Macaca fascicularis CUL3 CULLIN_2 domain-containing protein

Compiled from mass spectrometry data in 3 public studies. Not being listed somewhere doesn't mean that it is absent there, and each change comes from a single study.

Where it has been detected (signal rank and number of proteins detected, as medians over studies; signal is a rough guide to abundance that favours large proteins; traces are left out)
• sperm | no. 200 of 1500 (1 study)
• liver | no. 1900 of 4300 (1 study)

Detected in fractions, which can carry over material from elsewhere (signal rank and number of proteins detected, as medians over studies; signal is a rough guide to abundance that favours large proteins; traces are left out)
• cerebral cortex, synaptosomes | no. 2300 of 7900 (1 study)